# Danio rerio Adapter molecule crk (crk)

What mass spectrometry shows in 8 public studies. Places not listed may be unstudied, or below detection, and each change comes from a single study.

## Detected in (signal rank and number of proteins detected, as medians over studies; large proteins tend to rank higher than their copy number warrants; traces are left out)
• PAC2 cells | no. 590 of 6400 (1 study)
• liver | no. 890 of 5200 (1 study)
• endothelial cells | no. 640 of 2000 (1 study)
• ventricle | no. 1200 of 5000 (1 study)
• atrium | no. 1300 of 5300 (1 study)
• sperm | no. 1500 of 4700 (1 study)
• eye | no. 1200 of 2700 (1 study)
• larval trunk | no. 2300 of 5700 (1 study)
• embryo | no. 2100 of 3800 (1 study)